# LGR4, Leucine-rich repeat-containing G-protein coupled receptor 4, Homo sapiens [Q9BXB1]

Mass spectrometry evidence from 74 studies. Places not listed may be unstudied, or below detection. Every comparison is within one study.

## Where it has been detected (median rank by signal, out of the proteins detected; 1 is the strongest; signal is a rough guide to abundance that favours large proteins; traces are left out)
- OV231 cells [no. 1400 of 7200 (1 study)]
- OV81.2 cells [no. 1700 of 7200 (1 study)]
- blastocyst [no. 1700 of 5800 (1 study)]
- MKN45 cells [no. 1300 of 2400 (1 study)]
- NUGC-4 cells [no. 1500 of 2300 (1 study)]
- HT-1080 cells [no. 3800 of 8200 (1 study)]
- Huh7 cells [no. 3900 of 8200 (5 studies, 3100 to 5100)]
- HepG2 cells [no. 4000 of 8200 (3 studies, 2200 to 5600)]
- OVCAR-3 cells [no. 4300 of 8700 (2 studies, 2300 to 6300)]
- hESC-derived organoids [no. 4000 of 7200 (1 study)]
- A549-ACE2 cells (Homo sapiens with Severe acute respiratory syndrome-related coronavirus) [no. 3600 of 5700 (1 study)]
- A549 cells (Homo sapiens with Simian adenovirus Y25 with Severe acute respiratory syndrome coronavirus 2) [no. 4000 of 6400 (1 study)]
- iPSC-derived cardiomyocytes [no. 4000 of 6400 (4 studies, 2100 to 5800)]
- HAP1 cells [no. 4400 of 7600 (5 studies, 2900 to 6500)]
- A549 cells [no. 4300 of 7200 (4 studies, 4000 to 5200)]
- A549-ACE2 cells [no. 4000 of 6000 (2 studies, 3700 to 4400)]
- MDA-MB-231 cells [no. 5100 of 9300 (2 studies, 4800 to 5300)]
- PEO1 cells [no. 4200 of 6300 (1 study)]
- KM12C cells [no. 4600 of 6800 (1 study)]
- Huh7 cells (Homo sapiens with Severe acute respiratory syndrome coronavirus 2) [no. 4900 of 7600 (1 study)]
- iPSC-derived cardiac cells [no. 4600 of 6800 (1 study)]
- Flp-In 293 cells [no. 5000 of 7700 (1 study)]
- Ewing sarcoma cells [no. 4900 of 7300 (1 study)]
- 293T cells [no. 5000 of 7600 (1 study)]
- 293T cells (Homo sapiens with Severe acute respiratory syndrome coronavirus 2) [no. 5100 of 7600 (1 study)]
- A549 cells (Homo sapiens with Influenza A virus) [no. 5700 of 8600 (1 study)]
- COR-L24 cells [no. 5800 of 8500 (1 study)]
- SK-MEL-28 cells [no. 7200 of 11000 (1 study)]

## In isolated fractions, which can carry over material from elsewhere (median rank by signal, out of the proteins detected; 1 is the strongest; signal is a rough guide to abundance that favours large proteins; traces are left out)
- Jurkat cells, SMA-resistant membranes [no. 190 of 1500 (1 study)]
- HEK293T cells, extracellular vesicles [no. 530 of 2500 (1 study)]
- HEK293T cells, lysosomes [no. 770 of 2600 (1 study)]
- A549 cells, early endosomes (Homo sapiens with Influenza A virus) [no. 1900 of 7400 (1 study)]

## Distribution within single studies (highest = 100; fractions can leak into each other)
- ovary cancer cell lines 100, upper aerodigestive tract cancer cell lines 91, soft tissue cancer cell lines 83, bone cancer cell lines 78, down to lung cancer cell lines 52
- BT-549 cells 100, HCC1187 cells 97, SK-BR-3 cells 60, HCC1954 cells 44, down to HCC1569 cells 36

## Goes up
- TGS1 knockdown vs control shRNA — human acute myeloid leukaemia cells — quantified only in TGS1 knockdown (n=3)
- differentiated cells vs stem cells — differentiated epithelial cells of human colon organoids grown in vitro vs stem cells of human colon organoids grown in vitro — 1.6-fold (n=3)
- 14 days of differentiation (PBS) vs undifferentiated — human neural stem cells differentiated in culture for 14 days vs human neural stem cells in culture — 3.3-fold (n=3)
- embryoid body differentiation vs undifferentiated stem cells — embryoid bodies differentiated from human HS980 embryonic stem cells vs human HS980 embryonic stem cells — 1.9-fold (n=3)
- chloroquine vs untreated — human Hap1 cells — 3.8-fold (n=2)
- chloroquine vs untreated, both DDI2 knockout — human Hap1 cells — 3.9-fold (n=2)
- TSPAN3 overexpression vs CD63 overexpression — extracellular vesicles from human HEK-293T cells — 1.5-fold (n=3)
- LYSET knockout vs wild type — lysosomes purified from human HEK293T cells — 2.1-fold (n=3)
- Torin2 (24 h) vs DMSO — human HMC3 microglial cells — 1.8-fold (n=3)
- 10 mM FAC vs untreated — human Huh7 hepatoma cells — 2.7-fold (n=4)
- 1 mM FAC with copper vs untreated — human Huh7 hepatoma cells — 1.6-fold (n=4)
- 10 mM FAC with copper vs untreated — human Huh7 hepatoma cells — 2.2-fold (n=4)
- iPSC 201B7 vs parental dermal fibroblasts — human induced pluripotent stem cells 201B7 vs human dermal fibroblasts HDF1388 in culture — 4.3-fold (n=3)
- day 17 of differentiation vs day 0 — human induced pluripotent stem cells differentiated into keratinocytes in culture — 1.9-fold (n=5)
- passage 0 vs day 17 of differentiation — human induced pluripotent stem cells differentiated into keratinocytes in culture — 1.9-fold (n=5)
- day 9 of differentiation vs day 0 iPSCs — human Ff-I01 iPSCs differentiated into hepatocyte-like cells in 2D culture — 1.7-fold (n=3)
- day 11 of differentiation vs day 0 iPSCs — human Ff-I01 iPSCs differentiated into hepatocyte-like cells in 2D culture — 2-fold (n=3)
- day 13 of differentiation vs day 0 iPSCs — human Ff-I01 iPSCs differentiated into hepatocyte-like cells in 2D culture — 2.8-fold (n=3)
- day 17 of differentiation vs day 0 iPSCs — human Ff-I01 iPSCs differentiated into hepatocyte-like cells in 2D culture — 3.7-fold (n=2)
- day 21 of differentiation vs day 0 iPSCs — human Ff-I01 iPSCs differentiated into hepatocyte-like cells in 2D culture — 2.2-fold (n=3)
- ATP6V1E1 knockdown vs non-targeting control — lysosomes isolated by Lyso-IP from human K562 CRISPRi cells (total lysosomal extract) — 3.7-fold (n=3)
- palbociclib (7 days) vs DMSO, in serum-containing medium — human MDA-MB-231 breast cancer cells — 1.7-fold (n=2)
- EZH2 inhibitor vs DMSO — human OCI-Ly18 diffuse large B cell lymphoma cells — 1.6-fold (n=4)
- DOT1L inhibitor plus EZH2 inhibitor vs DMSO — human OCI-Ly18 diffuse large B cell lymphoma cells — 1.7-fold (n=4)
- EZH2 inhibitor vs DMSO — human OCI-Ly8 diffuse large B cell lymphoma cells — 4.8-fold (n=4)
- DOT1L inhibitor plus EZH2 inhibitor vs DMSO — human OCI-Ly8 diffuse large B cell lymphoma cells — 3.1-fold (n=4)
- day 59 duct-like organoids vs day 13 pancreatic progenitors — pancreatic cells differentiated in vitro from human embryonic stem cell line HUES8 — 1.4-fold (n=3)
- β-boswellic acid (50 µM, 48 h) vs untreated — human PC-3 prostate cancer cells — 1.6-fold (n=3)
- chloroquine vs untreated, both in MAP1LC3B knockout — small extracellular vesicles from human triple-negative breast cancer cells — 1.4-fold (n=2)

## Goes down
- cisplatin vs dimethylformamide vehicle — human A549 lung carcinoma cells — 1.7-fold (n=5)
- SARS-CoV-2 infection (24 h) vs uninfected — human A549-ACE2 cells — 1.9-fold (n=2)
- gefitinib-resistant HCC827/GR vs parental HCC827 — human HCC827 lung adenocarcinoma cells — 1.5-fold (n=3)
- ATP5F1B knockout vs wild type — human HEK293 cells — 1.8-fold (n=3)
- hypoxia (1% O2, 1 week) vs normoxia (21% O2) — human HEK293 wild-type cells — 2.5-fold (n=3)
- doxycycline-induced SPG7 E409Q vs uninduced (DMSO) — human HEK cells with inducible His-tagged SPG7 — 1.8-fold (n=5)
- narciclasine (24 h) vs DMSO — human HMC3 microglial cells — 1.8-fold (n=3)
- MERS-CoV infection (24 h) vs mock — human Huh7 hepatoma cells — 1.4-fold (n=3)
- dengue virus 2 infection vs mock, in empty-vector control cells — human Huh7.5 hepatoma cells transduced with lentivirus — 3.6-fold (n=5)
- induced hepatocytes vs iPSCs, both control — induced hepatocytes differentiated from human iPSCs in culture vs human induced pluripotent stem cells — quantified only in iPSC control (n=5)
- day 2 vs day 0 of neuronal differentiation — H9 human embryonic stem cells differentiating into induced neurons by NGN2 induction — 1.9-fold (n=2)
- day 4 vs day 0 of neuronal differentiation — H9 human embryonic stem cells differentiating into induced neurons by NGN2 induction — 2.7-fold (n=2)
- day 6 vs day 0 of neuronal differentiation — H9 human embryonic stem cells differentiating into induced neurons by NGN2 induction — 2.1-fold (n=2)
- day 8 vs day 0 of neuronal differentiation — H9 human embryonic stem cells differentiating into induced neurons by NGN2 induction — 2-fold (n=2); this study has 2 more such comparisons
- day 60 vs day 5 of maturation, wild type — human iPSC-derived cardiomyocytes — 2.1-fold (n=3)
- day 10 of neuronal differentiation vs undifferentiated iPSCs — human KOLF2.1J iPSCs differentiated into neurons in culture — 1.9-fold (n=5)
- IFN-γ (48 h) vs no IFN-γ, both with negative control siRNA — human NCI-H1944 lung adenocarcinoma cells — 1.6-fold (n=3)
- IFN-γ (24 h) vs no IFN-γ, both with PTP4A1 siRNA — human NCI-H1944 lung adenocarcinoma cells — 1.3-fold (n=3)

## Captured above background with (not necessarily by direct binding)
- HA-calnexin pull-down vs HA tag alone, mock-infected — anti-HA pull-downs from human A549 cells constitutively expressing HA-tagged proteins — quantified only in CNX mock (n=4)
- HA-SARS-CoV-2 ORF3 pull-down vs control pull-down — anti-HA pull-downs from human A549 cells expressing HA-tagged viral proteins — 8.6-fold (n=4)
- wild-type envelope pull-down vs control pull-down — anti-FLAG pull-downs from human HaCaT keratinocytes expressing FLAG-tagged dengue virus envelope protein — quantified only in HaCaT WT E (n=3)
- wild-type iRhom2-3xHA pull-down vs GFP control — anti-HA immunoprecipitates from human HEK293 cells stably expressing GFP or HA-tagged mouse iRhom2 — quantified only in wild-type iRhom2 (n=3)
- TurboID-TMEM192 vs cytosolic TurboID-NES, both after starvation and replenishment — streptavidin pull-downs of biotinylated proteins from human Flp-In T-REx 293 cells expressing TurboID fusions — quantified only in TMEM192 replenished (n=3)
- biotinylated glycoproteins vs non-biotinylated background, TECPR2 mutant cells — cell surface of human 293T cells — 100-fold (n=4)
- wild-type envelope pull-down vs control pull-down — anti-FLAG pull-downs from human Huh7 cells expressing FLAG-tagged dengue virus envelope protein — quantified only in Huh7 WT E (n=3)
- E273T envelope pull-down vs control pull-down — anti-FLAG pull-downs from human Huh7 cells expressing FLAG-tagged dengue virus envelope protein — quantified only in Huh7 E273T (n=3)
- mouse anti-ITM2B pull-down vs mouse IgG control — anti-ITM2B immunoprecipitates from post-mortem human retina — 13-fold (n=3, technical repeats)